Phosphoinositide 5-phosphatase (OCRL) in Gallus gallus

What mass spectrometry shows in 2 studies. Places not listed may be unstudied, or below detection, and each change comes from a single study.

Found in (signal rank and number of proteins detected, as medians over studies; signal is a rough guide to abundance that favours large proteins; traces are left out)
  chondrogenic micromass culture: #2200 of 5900 (1 study)
  brain: #2600 of 6300 (1 study)

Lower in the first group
  chondrogenic micromass cultures from chicken embryonic limb bud chondroprogenitor cells; day 15 vs day 1 of chondrogenic culture: 1.9-fold (n=3)